# Gallus gallus Zinc finger protein 183 (RNF113B) [Q67ER3]

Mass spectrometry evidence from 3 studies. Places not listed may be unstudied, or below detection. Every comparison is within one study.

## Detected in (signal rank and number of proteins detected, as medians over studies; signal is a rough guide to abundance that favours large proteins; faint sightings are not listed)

• chondrogenic micromass culture: #3800 of 5900 (1 study)

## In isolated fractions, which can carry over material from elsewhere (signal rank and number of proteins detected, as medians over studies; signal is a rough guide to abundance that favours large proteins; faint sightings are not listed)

• DT40 cells, chromatin: #1200 of 5700 (1 study)

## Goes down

• day 6 vs day 1 of chondrogenic culture, in chondrogenic micromass cultures from chicken embryonic limb bud chondroprogenitor cells: quantified only in Day 1 (n=3)

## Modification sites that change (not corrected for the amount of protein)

• S75 phosphorylation (Q67ER3): diapause (cold storage at 16 °C for about a week) vs fresh, in chicken embryos (blastoderm): 1.5x lower (n=3)
• S75 phosphorylation (Q67ER3): 4 h incubation at 37.8 °C vs diapause, in chicken embryos (blastoderm): 1.9x higher (n=3)